**Elfn1 – Extracellular leucine-rich repeat and fibronectin type III domain containing 1 in Rattus norvegicus [D3ZZ44]**

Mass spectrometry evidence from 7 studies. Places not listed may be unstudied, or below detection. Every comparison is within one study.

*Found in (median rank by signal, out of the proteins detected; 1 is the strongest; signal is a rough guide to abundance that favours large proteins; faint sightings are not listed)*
- hippocampus [rank 3200 of 6800 (4 studies, 2500 to 4800)]
- frontal cortex [rank 3300 of 6700 (1 study)]
- medial amygdala [rank 3200 of 4500 (1 study)]
- spinal cord [rank 4700 of 7100 (1 study)]